# Homo sapiens SBF2 (Myotubularin-related protein 13)

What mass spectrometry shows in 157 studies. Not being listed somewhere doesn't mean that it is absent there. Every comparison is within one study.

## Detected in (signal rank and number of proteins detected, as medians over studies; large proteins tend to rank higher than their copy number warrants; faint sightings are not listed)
- brain organoids (Homo sapiens with Oropouche virus): no. 1300 of 5200 (1 study)
- iPSC-derived neural cells: no. 1900 of 8300 (1 study)
- synovial membrane: no. 2100 of 7000 (1 study)
- D283 Med cells: no. 2400 of 9600 (1 study)
- cardiac organoids: no. 2100 of 6600 (1 study)
- white matter: no. 2200 of 6900 (1 study)
- temporal cortex: no. 2100 of 5300 (1 study)
- skeletal muscle: no. 2300 of 5100 (1 study)
- prefrontal cortex: no. 3000 of 8500 (1 study)
- kidney tubulointerstitium: no. 2600 of 6800 (1 study)
- nasal mucosa: no. 2000 of 4000 (1 study)
- subcutaneous adipose tissue: no. 2000 of 3900 (1 study)
- cerebral organoids: no. 3000 of 7700 (2 studies, 2400 to 3500)
- cortical organoids: no. 2400 of 4900 (3 studies, 1900 to 2400)
- iPSC-derived neuronal cells: no. 3000 of 7600 (1 study)
- LM2 cells: no. 2900 of 7100 (1 study)
- endothelial colony forming cells: no. 3200 of 8300 (1 study)
- mesenchymal stem cells: no. 2900 of 6900 (2 studies, 2900 to 3000)
- ARPE-19 cells: no. 3200 of 8300 (1 study)
- induced neurons: no. 3200 of 7600 (3 studies, 2600 to 4500)
- brain: no. 2600 of 5100 (3 studies, 2600 to 2800)
- synovial fibroblasts: no. 2900 of 6000 (1 study)
- iPSC-derived astrocytes (Homo sapiens with JC polyomavirus): no. 3300 of 7600 (1 study)
- pleura: no. 2900 of 5500 (1 study)
- thoracic aorta: no. 3200 of 6800 (1 study)
- liver: no. 3400 of 7500 (2 studies, 2800 to 3900)
- SK-MEL-28 cells: no. 4000 of 11000 (1 study)
- HMC3 cells: no. 3500 of 8100 (2 studies, 1900 to 5100)
- iPSC-derived cortical neurons: no. 2700 of 4600 (1 study)
- BT-20 cells: no. 3600 of 8100 (1 study)
- TIG-3 cells: no. 3300 of 6700 (1 study)
- renal proximal tubular epithelial cells: no. 3500 of 7500 (1 study)
- iPSC-derived dopaminergic neurons: no. 3800 of 8800 (1 study)
- renal proximal tubular epithelial cells (Homo sapiens with BK polyomavirus): no. 3500 of 7500 (1 study)
- urothelial cells: no. 3500 of 7500 (1 study)
- midbrain organoids: no. 3200 of 6300 (1 study)
- hippocampus: no. 2800 of 4800 (1 study)
- NCI-H292 cells: no. 3200 of 6000 (1 study)
- urothelial cells (Homo sapiens with BK polyomavirus): no. 3600 of 7500 (1 study)
- kidney cortex: no. 3400 of 6200 (1 study)
- mesangial cells: no. 3700 of 6800 (1 study)
- iPSC-derived myoblasts: no. 3400 of 5700 (1 study)
- Merkel cell carcinoma xenograft tumor (Homo sapiens with Mus musculus): no. 4600 of 11000 (1 study)
- 1321N1 cells: no. 4700 of 11000 (1 study)
- fibroblasts (Homo sapiens with Murine respirovirus): no. 3900 of 7300 (1 study)
- A549 cells: no. 3800 of 7200 (2 studies, 3500 to 4100)
- 2-cell embryo: no. 3500 of 6100 (1 study)
- HepG2 cells: no. 3700 of 6700 (2 studies, 3400 to 4100)
- fibroblasts: no. 3900 of 7300 (1 study)
- medulloblastoma tumor: no. 4200 of 8300 (1 study)
- kidney tubules: no. 3300 of 5000 (1 study)
- SaOS-2 cells: no. 3900 of 7000 (1 study)
- adrenal gland: no. 3900 of 6900 (2 studies, 3400 to 4400)
- VCaP cells: no. 3900 of 7100 (1 study)
- SH-SY5Y cells: no. 4500 of 9000 (6 studies, 3500 to 6200)
- exocrine pancreas parenchyma: no. 3600 of 5900 (1 study)
- valve interstitial cells: no. 4100 of 7600 (1 study)
- glioblastoma: no. 4300 of 8300 (2 studies, 3200 to 5400)
- kidney: no. 3800 of 6400 (1 study)
- kidney tubular epithelial cells: no. 4600 of 9200 (1 study)
- iPSC-derived retinal pigment epithelium: no. 4200 of 7600 (1 study)
- dermal fibroblasts: no. 3600 of 5700 (3 studies, 2100 to 5000)
- lung: no. 4800 of 9800 (2 studies, 3800 to 5800)
- foreskin fibroblasts: no. 4600 of 9000 (1 study)
- MAST109 cells: no. 4600 of 8700 (1 study)
- hippocampal graft (Homo sapiens with Mus musculus): no. 4300 of 7600 (1 study)
- osteoblasts: no. 4100 of 7100 (1 study)
- T-REx-293 cells: no. 4600 of 8900 (1 study)
- KCNR cells: no. 4600 of 8700 (1 study)
- Calu-3 cells (Homo sapiens with Severe acute respiratory syndrome coronavirus 2): no. 4300 of 7400 (1 study)
- MDA-MB-231 cells: no. 4500 of 8000 (4 studies, 4200 to 6200)
- germinal vesicle oocytes: no. 3900 of 6000 (1 study)
- differentiated neural progenitor cells: no. 3900 of 5900 (1 study)
- medulloblastoma: no. 4500 of 7700 (2 studies, 4200 to 4800)
- kidney endothelial cells: no. 4700 of 8500 (1 study)
- anterior lens capsule: no. 3800 of 5500 (1 study)
- HCT116 cells: no. 5400 of 11000 (1 study)
- Ishikawa cells: no. 4300 of 6800 (1 study)
- MRC-5 cells: no. 4000 of 5900 (1 study)
- AsPC-1 cells: no. 4200 of 6700 (1 study)
- MRC-5 cells (Homo sapiens with Simian adenovirus Y25 with Severe acute respiratory syndrome coronavirus 2): no. 4000 of 5900 (1 study)
- Mast97 cells: no. 4900 of 8700 (1 study)
- NCI-H1568 cells: no. 4400 of 7200 (1 study)
- HFFF-TERT fibroblasts (Homo sapiens with human cytomegalovirus): no. 4000 of 5800 (1 study)
- Jurkat cells: no. 4600 of 7700 (1 study)
- lung endothelial cells: no. 4900 of 8500 (1 study)
- lentoid bodies: no. 4900 of 8700 (1 study)
- liver sinusoidal endothelial cells: no. 4400 of 6800 (1 study)
- cultured adipocytes: no. 4100 of 6000 (1 study)
- prostate cancer organoids: no. 4500 of 7100 (1 study)
- cardiac endothelial cells: no. 4900 of 8400 (1 study)
- liver endothelial cells: no. 4900 of 8400 (1 study)
- brain endothelial cells: no. 5000 of 8500 (1 study)
- bone marrow mesenchymal stem cells: no. 4600 of 7100 (1 study)
- cultured breast cell line: no. 4500 of 6900 (1 study)
- LS180 cells: no. 5700 of 11000 (1 study)
- articular chondrocytes: no. 4700 of 7200 (1 study)
- TT cells: no. 4900 of 8100 (1 study)
- aortic endothelial cells: no. 5100 of 8600 (1 study)
- MEL202 R625G-DEG cells: no. 4900 of 7900 (1 study)
- Huh7 cells: no. 5300 of 9000 (2 studies, 4900 to 5800)
- PSN1 cells: no. 5300 of 8900 (1 study)
- embryonic stem cells: no. 5400 of 9000 (3 studies, 4800 to 5600)
- HEK293 cells: no. 5200 of 8500 (4 studies, 1900 to 6500)
- HUVEC: no. 5400 of 8900 (2 studies, 4700 to 6000)
- embryoid bodies: no. 5600 of 9500 (1 study)
- induced pluripotent stem cells: no. 5200 of 8000 (4 studies, 4600 to 5500)
- pancreatic tumor: no. 5200 of 8200 (2 studies, 4800 to 5700)
- MDA-MB-468 cells: no. 6000 of 11000 (1 study)
- IMR-90 cells: no. 5000 of 7500 (1 study)
- colon organoids: no. 5100 of 7400 (1 study)
- cultured cancer cells: no. 5400 of 8300 (1 study)
- A-498 cells: no. 5000 of 7400 (1 study)
- osteosarcoma cells: no. 5000 of 7100 (1 study)
- blood outgrowth endothelial cells: no. 5400 of 8300 (1 study)
- skin fibroblasts: no. 5100 of 7300 (2 studies, 3900 to 6300)
- U2OS cells: no. 5600 of 8700 (1 study)
- PC-3 cells: no. 5700 of 9000 (1 study)
- melanoma cells: no. 5200 of 7400 (1 study)
- MD55A3 cells: no. 5400 of 7700 (1 study)
- HEK293T cells: no. 5600 of 8100 (1 study)
- HT-29 cells: no. 6000 of 9400 (2 studies)
- NCI-H660 cells: no. 6100 of 9500 (1 study)
- LNCaP cells: no. 6000 of 8800 (1 study)
- iPSC-derived macrophages: no. 6100 of 9100 (1 study)
- iPSC-derived cardiomyocytes: no. 7400 of 11000 (1 study)

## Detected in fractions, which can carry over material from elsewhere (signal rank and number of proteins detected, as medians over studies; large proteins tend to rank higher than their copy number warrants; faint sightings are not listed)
- spinal cord, synaptoneurosomes: no. 1100 of 5500 (1 study)
- glioblastoma cells, mitochondria-associated membranes: no. 1500 of 7500 (1 study)
- angular gyrus, sarkosyl-insoluble fraction: no. 1800 of 7500 (1 study)

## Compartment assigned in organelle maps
- cytosol, including cytoskeleton: HCC827 cells, NCI-H322 cells
- nucleus (UniProt gives cytoplasm and perinuclear region): U2OS cells
- actin cytoskeleton: HEK293 cells
- ribosome: SGBS adipocytes

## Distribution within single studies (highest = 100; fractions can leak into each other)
- SK-BR-3 cells 100, HCC1187 cells 78, HCC1569 cells 65, HCC70 cells 56, down to LCC2 cells 40
- HCC1143 cells 100, HCC1419 cells 88, MDA-MB-157 cells 84, BT-20 cells 75, down to MCF7 cells 57
- SUM185PE cells 100, MDA-MB-231 cells 81, HCC1599 cells 73, BT-549 cells 67, down to HCC1937 cells 55
- NALL-1 cells 100, SUP-B15 cells 90, CCRF-HSB-2 cells 87, 380 cells 79, down to Kasumi-10 cells 12
- PANC-1 cells 100, AsPC-1 cells 44, Panc 10.05 cells 4, MIA PaCa-2 cells 3, down to HPAC cells 1

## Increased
- human 22Rv1 prostate cancer cells vs human RWPE-1 benign prostate epithelial cells; 22Rv1 prostate cancer cells vs benign RWPE-1 cells, both in MEM: quantified only in 22Rv1 (n=3)
- differentiated epithelial cells of human colon organoids grown in vitro vs stem cells of human colon organoids grown in vitro; differentiated cells vs stem cells: 1.6-fold (n=3)
- 10-week cortical organoids differentiated from human induced pluripotent stem cells vs human induced pluripotent stem cells (UCLiOO017-A-1 line); cortical organoids (IDMA medium) vs undifferentiated iPSCs: 6.6-fold (n=3)
- 10-week cortical organoids differentiated from human induced pluripotent stem cells vs human induced pluripotent stem cells (UCLiOO017-A-1 line); cortical organoids (BrainPhys medium) vs undifferentiated iPSCs: 3.3-fold (n=3)
- human neocortex-derived neuroepithelial stem cell cultures; 120 days of differentiation vs undifferentiated stem cells: 6.1-fold (n=2)
- human hiPSC-derived Ngn2-induced neurons vs human hiPSCs; Ngn2-induced neurons (18 days) vs hiPSCs: 5.9-fold (n=2)
- H9 human embryonic stem cells differentiating into induced neurons by NGN2 induction; day 6 vs day 0 of neuronal differentiation: 1.4-fold (n=2)
- H9 human embryonic stem cells differentiating into induced neurons by NGN2 induction; day 10 vs day 0 of neuronal differentiation: 1.5-fold (n=2)
- H9 human embryonic stem cells differentiating into induced neurons by NGN2 induction; day 12 vs day 0 of neuronal differentiation: 1.8-fold (n=2)
- human iPSC-derived cells carrying doxycycline-inducible NGN2, cultured feeder-free; day 7 of neuronal induction vs undifferentiated iPSCs: 2.2-fold (n=3)
- human iPSC-derived cells carrying doxycycline-inducible NGN2, cultured feeder-free; day 14 of neuronal induction vs undifferentiated iPSCs: 3.1-fold (n=3)
- human KOLF2.1J iPSCs differentiated into neurons in culture; day 7 of neuronal differentiation vs undifferentiated iPSCs: 1.8-fold (n=5)
- human KOLF2.1J iPSCs differentiated into neurons in culture; day 10 of neuronal differentiation vs undifferentiated iPSCs: 3.9-fold (n=5)
- human KOLF2.1J iPSCs differentiated into neurons in culture; day 14 of neuronal differentiation vs undifferentiated iPSCs: 5.2-fold (n=5)
- human KOLF2.1J iPSCs differentiated into neurons in culture; day 21 of neuronal differentiation vs undifferentiated iPSCs: 5.1-fold (n=5)
- human KOLF2.1J iPSCs differentiated into neurons in culture; day 28 of neuronal differentiation vs undifferentiated iPSCs: 4.7-fold (n=5)
- immortalized human KM155C25 skeletal muscle satellite cells; differentiation day 3 (72 h) vs proliferating myoblasts (day -1): 1.3-fold (n=3)
- immortalized human KM155C25 skeletal muscle satellite cells; differentiation day 4 (96 h) vs proliferating myoblasts (day -1): 1.4-fold (n=3)
- human LNCaP prostate cancer cells vs human RWPE-1 benign prostate epithelial cells; LNCaP prostate cancer cells vs benign RWPE-1 cells, both in MEM: quantified only in LNCaP (n=3)
- human LNCaP cells grown in charcoal-stripped serum medium; 10 nM R1881 vs ethanol vehicle: 1.6-fold (n=3)
- human PC3 prostate cancer cells vs human RWPE-1 benign prostate epithelial cells; PC3 prostate cancer cells vs benign RWPE-1 cells, both in MEM: quantified only in PC3 (n=3)
- human ReNcell neural stem cells differentiated into neurons; day 3 vs day 0 of neuronal induction, 2D culture: 1.9-fold (n=2)
- human ReNcell neural stem cells differentiated into neurons; day 8 vs day 0 of neuronal induction, 2D culture: 2.9-fold (n=2)
- human ReNcell neural stem cells differentiated into neurons; day 18 vs day 0 of neuronal induction, 2D culture: 2.8-fold (n=2)
- human ReNcell neural stem cells differentiated into neurons; day 3 vs day 0 of neuronal induction, 3D culture: 1.8-fold (n=2); this study has 2 more such comparisons
- human SH-SY5Y neuroblastoma cells; differentiated vs undifferentiated, wild type: 1.7-fold (n=3)
- intact dorsal forebrain-enriched telencephalic organoids grown from human H9 embryonic stem cells; day 90 vs day 60: 1.4-fold (n=3)

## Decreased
- human Calu-3 lung adenocarcinoma cells; alpha variant SARS-CoV-2 (7 days) vs not infected: 1.3-fold (n=3)
- cultured human cells; covalent PIN1 inhibitor CL41 vs DMSO: 1.5-fold (n=2)
- cultured human cells; covalent PIN1 inhibitor CL71 vs DMSO: 1.4-fold (n=2)
- embryoid bodies differentiated from human hi12 iPSCs vs human hi12 induced pluripotent stem cells; embryoid bodies vs iPSCs: 1.4-fold (n=3)
- microdissected parenchymal regions of pancreas from pancreatic ductal adenocarcinoma patients; neoplastic parenchyma vs histologically healthy acinar parenchyma: 2.8-fold (n=9)
- human HMC3 microglial cells; narciclasine (24 h) vs DMSO: 1.6-fold (n=3)
- human HMC3 microglial cells; Torin2 (24 h) vs DMSO: 1.7-fold (n=3)
- proliferative early-passage human IMR90 lung fibroblasts; DMAG-17 (3 days) vs untreated: 2.1-fold (n=3)
- H9 human embryonic stem cells differentiating into induced neurons by NGN2 induction; day 2 vs day 0 of neuronal differentiation: 1.4-fold (n=2)
- human induced pluripotent stem cells 201B7 vs human dermal fibroblasts HDF1388 in culture; iPSC 201B7 vs parental dermal fibroblasts: 2-fold (n=3)
- human Ff-I01 iPSCs differentiated into hepatocyte-like cells in 2D culture; day 4 of differentiation vs day 0 iPSCs: 2.3-fold (n=2)
- human Ff-I01 iPSCs differentiated into hepatocyte-like cells in 2D culture; day 7 of differentiation vs day 0 iPSCs: 2.4-fold (n=3)
- human Ff-I01 iPSCs differentiated into hepatocyte-like cells in 2D culture; day 9 of differentiation vs day 0 iPSCs: 2.3-fold (n=3)
- human Ff-I01 iPSCs differentiated into hepatocyte-like cells in 2D culture; day 11 of differentiation vs day 0 iPSCs: 1.7-fold (n=3)
- human Ff-I01 iPSCs differentiated into hepatocyte-like cells in 2D culture; day 21 of differentiation vs day 0 iPSCs: 1.7-fold (n=3)
- chromatin fraction of human U2OS cells; H2O2 (60 min) vs untreated: 1.7-fold (n=4)

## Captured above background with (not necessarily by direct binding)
- PhastID proximity-labeling streptavidin pull-downs from human A549 cells; wild-type KRAS PhastID pull-down vs no-bait control: quantified only in KRAS WT bait (n=3)
- PhastID proximity-labeling streptavidin pull-downs from human A549 cells; KRAS G12C PhastID pull-down vs no-bait control: quantified only in KRAS G12C bait (n=3)
- GFP-Trap pull-downs from human HEK293 cells overexpressing EGFP-tagged constructs; EGFP-MAST1 truncation mast116 pull-down vs EGFP alone: quantified only in MAST1 trunc 116 (n=3)
- anti-FLAG pull-downs from human HEK293T cells; FLAG-SCRIB pull-down vs control pull-down: quantified only in SCRIB bait (n=9)
- streptavidin pull-downs from human HEK293T cells; miniTurbo-CSNK1G1 (30 min biotin) vs miniTurbo-V5 alone (60 min biotin): quantified only in CK1γ1 bait (n=3)
- streptavidin pull-downs from human HEK293T cells; miniTurbo-CSNK1G3 (30 min biotin) vs miniTurbo-V5 alone (60 min biotin): quantified only in CK1γ3 bait (n=3)

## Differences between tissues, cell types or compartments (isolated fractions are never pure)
- Homo sapiens; foreskin fibroblasts vs H9 embryonic stem cells: 1.5-fold higher (n=3)
- Homo sapiens; fibroblast-like synoviocytes vs mesenchymal stromal cells: 2.7-fold higher (n=5)

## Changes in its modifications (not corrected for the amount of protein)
- S1104 phosphorylation (Q86WG5): human BL-2 Burkitt lymphoma cells; 30 min anti-IgM stimulation vs unstimulated, both with DMSO solvent: 2.8-fold higher (n=2)
- S1687 phosphorylation (Q86WG5): human HaCaT cells; 10% serum (10 min) vs untreated: 2.6-fold lower (n=4)
- S1687 phosphorylation (Q86WG5): human retinal pigment epithelial cells; okadaic acid vs untreated: 1.4-fold higher (n=3)
- S683 and/or Y685 phosphorylation (Q86WG5): human skin-derived mast cells cultured from skin; SCF (8 min) vs untreated: quantified only in SCF 8 min (n=3)
- S683 and/or Y685 phosphorylation (Q86WG5): human skin-derived mast cells cultured from skin; SCF (30 min) vs untreated: quantified only in SCF 30 min (n=3)
- S683 and/or Y685 phosphorylation (Q86WG5): human skin-derived mast cells cultured from foreskin tissue; SCF (8 min) vs untreated: quantified only in SCF 8 min (n=3)
- S683 and/or Y685 phosphorylation (Q86WG5): human skin-derived mast cells cultured from foreskin tissue; SCF (30 min) vs untreated: quantified only in SCF 30 min (n=3)
- Y1518 phosphotyrosine (Q86WG5): orthotopic xenograft tumours of human HPAF-II pancreatic cancer cells in NSG mice; ETC-159 (56 h) vs vehicle: 2.9-fold higher (n=5)